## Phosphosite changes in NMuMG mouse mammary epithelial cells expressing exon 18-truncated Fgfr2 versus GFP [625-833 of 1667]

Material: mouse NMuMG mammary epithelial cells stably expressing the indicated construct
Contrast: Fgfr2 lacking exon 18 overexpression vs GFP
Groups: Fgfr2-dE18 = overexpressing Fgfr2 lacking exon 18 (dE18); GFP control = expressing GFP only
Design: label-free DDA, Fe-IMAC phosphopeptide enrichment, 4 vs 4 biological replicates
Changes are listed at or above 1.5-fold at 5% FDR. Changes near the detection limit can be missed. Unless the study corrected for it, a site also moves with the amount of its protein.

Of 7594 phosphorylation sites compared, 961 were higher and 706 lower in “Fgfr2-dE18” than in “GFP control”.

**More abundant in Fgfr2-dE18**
Crmp1 S522 [P97427] | 2.7-fold, 4/4 agree
Prrc2c S904 [Q3TLH4] | 2.7-fold, 4/4 agree
Dync1h1 S4366 [Q9JHU4] | 2.7-fold, 4/4 agree
Mdm2 S161 [P23804] | 2.7-fold, 4/4 agree
Git1 S371 [Q68FF6] | 2.7-fold, 4/4 agree
Dbnl T299 [Q62418] | 2.7-fold, 4/4 agree
Asap1 S1045 [Q9QWY8] | 2.7-fold, 4/4 agree
Basp1 S169 [Q91XV3] | 2.7-fold, 4/4 agree
Sptbn1 T2186 [Q62261] | 2.7-fold, 4/4 agree
Srgap3 S858 [Q812A2] | 2.7-fold, 3/3 agree
Sos1 S1120 [Q62245] | 2.7-fold, 3/3 agree
Eif4b T420 [Q8BGD9] | 2.7-fold, 4/4 agree
Gga2 S418 [Q6P5E6] | 2.6-fold, 4/4 agree
Frmd4a S666 [Q8BIE6] | 2.6-fold, 4/4 agree
Septin7 S333 [O55131] | 2.6-fold, 4/4 agree
Palld S1129 [Q9ET54] | 2.6-fold, 4/4 agree
Prrc2c S102 [Q3TLH4] | 2.6-fold, 3/3 agree
Rab11fip5 S474 [Q8R361] | 2.6-fold, 4/4 agree
Plcl1 T557 [Q3USB7] | 2.6-fold, 3/3 agree
Cdk12 T889 [Q14AX6] | 2.6-fold, 4/4 agree
Map1b T1784 [P14873] | 2.6-fold, 4/4 agree
Zfp36l2 S480 [P23949] | 2.6-fold, 4/4 agree
Hspbp1 S349 [Q99P31] | 2.6-fold, 4/4 agree
Sh3bp1 S535 [P55194] | 2.6-fold, 4/4 agree
Krt8 S438 [P11679] | 2.6-fold, 4/4 agree
Nav3 S1140 [Q80TN7] | 2.6-fold, 4/4 agree
Nrbp1 T232 [Q99J45] | 2.6-fold, 4/4 agree
Dync1li1 T513 [Q8R1Q8] | 2.6-fold, 4/4 agree
Plec S4396 [Q9QXS1] | 2.6-fold, 4/4 agree
Pdlim7 T215 [Q3TJD7] | 2.6-fold, 4/4 agree
Dnajc2 S47 [P54103] | 2.6-fold, 4/4 agree
Flna T2599 [Q8BTM8] | 2.6-fold, 4/4 agree
Serbp1 S234 [Q9CY58] | 2.6-fold, 4/4 agree
Septin9 S30 [Q80UG5] | 2.6-fold, 4/4 agree
Rpl24 S86 [Q8BP67] | 2.5-fold, 2/2 agree
Svil S1278 [Q8K4L3] | 2.5-fold, 4/4 agree
Trio S2496 [Q0KL02] | 2.5-fold, 4/4 agree
Ppp4r3a S127 [Q6P2K6] | 2.5-fold, 4/4 agree
Hmga1 S36 [P17095] | 2.5-fold, 4/4 agree
Wnk1 S1973 [P83741] | 2.5-fold, 4/4 agree
Atf2 S94 [P16951] | 2.5-fold, 4/4 agree
Svil S632 [Q8K4L3] | 2.5-fold, 4/4 agree
Wdr44 S3 [Q6NVE8] | 2.5-fold, 4/4 agree
Dock7 S1422 [Q8R1A4] | 2.5-fold, 4/4 agree
Ptpn21 S658 [Q62136] | 2.5-fold, 4/4 agree
Svil S1181 [Q8K4L3] | 2.5-fold, 4/4 agree
Vasp S317 [P70460] | 2.5-fold, 3/3 agree
Mea1 S170 [Q64327] | 2.5-fold, 4/4 agree
Araf S186 [P04627] | 2.5-fold, 4/4 agree
Dnaja1 S83 [P63037] | 2.5-fold, 4/4 agree
Nes S1021 [Q6P5H2] | 2.5-fold, 4/4 agree
Uba1 S46 [Q02053] | 2.5-fold, 4/4 agree
Gja1 S255 [P23242] | 2.5-fold, 2/2 agree
Unc119 S37 and/or S39 [Q9Z2R6] | 2.5-fold, 4/4 agree
Mast4 S1417 [Q811L6] | 2.5-fold, 3/3 agree
Apbb2 S330 [Q9DBR4] | 2.5-fold, 4/4 agree
Sh3pxd2b S528 [A2AAY5] | 2.4-fold, 4/4 agree
Ppfibp1 S560 [Q8C8U0] | 2.4-fold, 4/4 agree
Rbms1 S38 [Q91W59] | 2.4-fold, 4/4 agree
Cdk7 T170 [Q03147] | 2.4-fold, 4/4 agree
Skt S1808 [A2AQ25] | 2.4-fold, 4/4 agree
Eeig2 S267 [Q8BQS4] | 2.4-fold, 4/4 agree
Svil S227 [Q8K4L3] | 2.4-fold, 4/4 agree
Reps1 S708 [O54916] | 2.4-fold, 4/4 agree
Mical3 S1216 [Q8CJ19] | 2.4-fold, 4/4 agree
Atrx S665 [Q61687] | 2.4-fold, 3/3 agree
Ddx50 S39 [Q99MJ9] | 2.4-fold, 3/3 agree
Stat1 S727 [P42225] | 2.4-fold, 4/4 agree
Q3UE31 S324, Uncharacterized protein KIAA0930 homolog | 2.4-fold, 4/4 agree
Blnk S129 [Q9QUN3] | 2.4-fold, 4/4 agree
Svil S234 [Q8K4L3] | 2.4-fold, 4/4 agree
Sik3 S914 [Q6P4S6] | 2.4-fold, 4/4 agree
Tmsb4x S8 [P20065] | 2.4-fold, 4/4 agree
Vim S144 [P20152] | 2.4-fold, 3/3 agree
Dnajc2 T48 [P54103] | 2.4-fold, 4/4 agree
Q3UE31 S304, Uncharacterized protein KIAA0930 homolog | 2.4-fold, 4/4 agree
Hmga2 S104 [P52927] | 2.4-fold, 4/4 agree
Plekhg3 S76 [Q4VAC9] | 2.4-fold, 4/4 agree
Znrf2 S18 [Q71FD5] | 2.4-fold, 4/4 agree
Arfgap2 S431 [Q99K28] | 2.4-fold, 4/4 agree
Stk17b S362 [Q8BG48] | 2.4-fold, 3/3 agree
Apbb2 T34 [Q9DBR4] | 2.4-fold, 4/4 agree
Sik3 S1218 [Q6P4S6] | 2.4-fold, 4/4 agree
Slc9a1 S707 [Q61165] | 2.4-fold, 4/4 agree
Ctnnd1 S320 [P30999] | 2.4-fold, 4/4 agree
Pfkl S775 [P12382] | 2.4-fold, 4/4 agree
Stx12 S142 [Q9ER00] | 2.4-fold, 4/4 agree
Ptbp2 S308 [Q91Z31] | 2.3-fold, 4/4 agree
Larp1 T765 [Q6ZQ58] | 2.3-fold, 4/4 agree
Eif4b S93 [Q8BGD9] | 2.3-fold, 4/4 agree

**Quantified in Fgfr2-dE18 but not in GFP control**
Amotl1 S334 [Q9D4H4] | 4/4 replicates
Prrc2a T1336 [Q7TSC1] | 4/4 replicates
Jag1 Y1139 [Q9QXX0] | 4/4 replicates
Ddx3x Y104 [Q62167] | 4/4 replicates
N4bp1 S560 [Q6A037] | 4/4 replicates
Eif4b Y316 [Q8BGD9] | 4/4 replicates
Efnb2 T269 [P52800] | 4/4 replicates
Rhoa Y34 [Q9QUI0] | 4/4 replicates
Brsk1 S508 [Q5RJI5] | 4/4 replicates
Dock9 Y1246 [Q8BIK4] | 4/4 replicates
Kct2 Y257 [Q8K201] | 4/4 replicates
Lysmd2 S5 [Q9D7V2] | 4/4 replicates
Blnk S220 [Q9QUN3] | 4/4 replicates
Dlg5 S1222 [E9Q9R9] | 4/4 replicates
Rab2b Y3 [P59279] | 4/4 replicates
Arf4 S147 [P61750] | 4/4 replicates
Rab1a Y8 [P62821] | 4/4 replicates
Bod1l S2888 [E9Q6J5] | 4/4 replicates
Impdh2 Y400 [P24547] | 4/4 replicates
Flnb S983 [Q80X90] | 4/4 replicates
Itgb5 S770 [O70309] | 4/4 replicates
Wnk1 T71 [P83741] | 4/4 replicates
Rpap3 S88 [Q9D706] | 4/4 replicates
Peak1 S722 [Q69Z38] | 4/4 replicates
Itprid2 S736 [Q922B9] | 4/4 replicates
Exoc2 Y113 [Q9D4H1] | 4/4 replicates
Prag1 S704 [Q571I4] | 4/4 replicates
Dlg3 T791 [P70175] | 4/4 replicates
Prdx1 Y10 [P35700] | 4/4 replicates

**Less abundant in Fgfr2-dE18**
Srpk2 S10 [O54781] | 2.1-fold, 2/2 agree
Tns3 S752 [Q5SSZ5] | 2.1-fold, 4/4 agree
Rfc1 S535 [P35601] | 2.1-fold, 4/4 agree
Eppk1 S1537 [Q8R0W0] | 2-fold, 4/4 agree
Adnp S959 [Q9Z103] | 2-fold, 2/2 agree
Sorbs2 S27 [Q3UTJ2] | 2-fold, 4/4 agree
Uqcrc1 S212 [Q9CZ13] | 2-fold, 3/3 agree
Irs2 S303 [P81122] | 2-fold, 4/4 agree
Dtd1 S197 [Q9DD18] | 2-fold, 2/2 agree
Dffa S314 [O54786] | 2-fold, 4/4 agree
Pxn Y118 [Q8VI36] | 2-fold, 4/4 agree
Elf1 S334 [Q60775] | 2-fold, 2/2 agree
Ubr4 S2715 [A2AN08] | 2-fold, 3/3 agree
Parva S14 [Q9EPC1] | 2-fold, 4/4 agree
Phldb2 S930 [Q8K1N2] | 2-fold, 4/4 agree
Ablim1 S738 [Q8K4G5] | 2-fold, 4/4 agree
Phldb2 S359 [Q8K1N2] | 2-fold, 3/3 agree
Nucb2 S332 [P81117] | 2-fold, 2/2 agree
Wdr62 S33 [Q3U3T8] | 2-fold, 4/4 agree
Cobll1 S366 [Q3UMF0] | 2-fold, 4/4 agree
Afdn S1275 [Q9QZQ1] | 2-fold, 4/4 agree
Mki67 T416 [E9PVX6] | 2-fold, 4/4 agree
Swsap1 S237 [Q8VCI7] | 2-fold, 3/3 agree
Sorbs2 S339 [Q3UTJ2] | 2-fold, 4/4 agree
Eif6 S239 [O55135] | 2-fold, 3/3 agree
Sorbs2 S143 [Q3UTJ2] | 2-fold, 4/4 agree
Cd2ap S510 [Q9JLQ0] | 2-fold, 4/4 agree
Rfc1 S266 [P35601] | 2-fold, 4/4 agree
Sorbs1 S1209 [Q62417] | 2-fold, 3/3 agree
Sorbs2 T940 [Q3UTJ2] | 2-fold, 3/3 agree
Epn3 S387 [Q91W69] | 2-fold, 2/2 agree
Niban2 S670 [Q8R1F1] | 2-fold, 4/4 agree
Itgb4 S1787 [A2A863] | 2-fold, 3/3 agree
Gatad2b S123 [Q8VHR5] | 2-fold, 4/4 agree
Nolc1 T212 [E9Q5C9] | 2-fold, 4/4 agree
Nub1 S488 [P54729] | 2-fold, 3/3 agree
Sorbs2 S239 [Q3UTJ2] | 2-fold, 4/4 agree
Rb1 T350 [P13405] | 1.9-fold, 2/2 agree
Uhrf1 S656 [Q8VDF2] | 1.9-fold, 4/4 agree
Dlgap5 S679 [Q8K4R9] | 1.9-fold, 2/2 agree
Fez2 S200 [Q6TYB5] | 1.9-fold, 4/4 agree
Slc4a4 S257 [O88343] | 1.9-fold, 4/4 agree
Phldb2 S465 [Q8K1N2] | 1.9-fold, 4/4 agree
Irs2 S1089 [P81122] | 1.9-fold, 2/2 agree
Kiaa1671 S205 [Q8BRV5] | 1.9-fold, 4/4 agree
Rad18 S99 [Q9QXK2] | 1.9-fold, 4/4 agree
Snx2 S185 [Q9CWK8] | 1.9-fold, 4/4 agree
Phldb2 S383 [Q8K1N2] | 1.9-fold, 4/4 agree
Stmn1 S63 [P54227] | 1.9-fold, 4/4 agree
Q9CYI0 S55, Protein Njmu-R1 | 1.9-fold, 3/3 agree
Rfc1 S357 [P35601] | 1.9-fold, 3/3 agree
Incenp S284 [Q9WU62] | 1.9-fold, 4/4 agree
Rrm2 S20 [P11157] | 1.9-fold, 4/4 agree
Afdn S1172 [Q9QZQ1] | 1.9-fold, 4/4 agree
Rpl14 S139 [Q9CR57] | 1.9-fold, 4/4 agree
Prc1 T470 [Q99K43] | 1.9-fold, 3/3 agree
Hirip3 S134 [Q8BLH7] | 1.9-fold, 4/4 agree
Mki67 S337 [E9PVX6] | 1.9-fold, 4/4 agree
Rbbp8 S326 [Q80YR6] | 1.9-fold, 4/4 agree
Lmna S403 [P48678] | 1.9-fold, 4/4 agree
Acot1 S56 [O55137] | 1.9-fold, 4/4 agree
Cr1l S477 [Q64735] | 1.9-fold, 4/4 agree
Tssc4 T124 [Q9JHE7] | 1.9-fold, 4/4 agree
Fam83h S778 [Q148V8] | 1.9-fold, 2/2 agree
Phldb2 S510 [Q8K1N2] | 1.9-fold, 4/4 agree
Lmna S277 [P48678] | 1.9-fold, 4/4 agree
Cdkl5 S446 [Q3UTQ8] | 1.9-fold, 4/4 agree
Mcm4 S3 [P49717] | 1.9-fold, 4/4 agree
Dtd1 S205 [Q9DD18] | 1.9-fold, 2/2 agree
Phldb2 S333 [Q8K1N2] | 1.9-fold, 4/4 agree
Cobll1 T328 [Q3UMF0] | 1.9-fold, 3/3 agree
Irs2 S573 [P81122] | 1.9-fold, 4/4 agree
Parva S19 [Q9EPC1] | 1.9-fold, 4/4 agree
Ugdh T474 [O70475] | 1.9-fold, 4/4 agree
Filip1l S919 [Q6P6L0] | 1.9-fold, 4/4 agree
Sorbs2 T357 [Q3UTJ2] | 1.9-fold, 4/4 agree
Optn T210 [Q8K3K8] | 1.9-fold, 4/4 agree
Spag9 S203 [Q58A65] | 1.9-fold, 4/4 agree
Cavin1 T304 [O54724] | 1.9-fold, 4/4 agree
Afdn S1173 [Q9QZQ1] | 1.9-fold, 4/4 agree
Luzp1 S746 [Q8R4U7] | 1.9-fold, 2/2 agree
Xrcc1 S228 [Q60596] | 1.9-fold, 4/4 agree
Plcd3 S492 [Q8K2J0] | 1.9-fold, 4/4 agree
Wdr62 T1364 [Q3U3T8] | 1.9-fold, 3/3 agree
Gmnn S19 [O88513] | 1.9-fold, 2/2 agree
Tjp1 S617 [P39447] | 1.9-fold, 4/4 agree
Nherf1 S286 [P70441] | 1.9-fold, 2/2 agree
Fermt2 S339 [Q8CIB5] | 1.9-fold, 2/2 agree
Cobll1 S546 [Q3UMF0] | 1.9-fold, 4/4 agree
Tom1l1 S170 [Q923U0] | 1.9-fold, 4/4 agree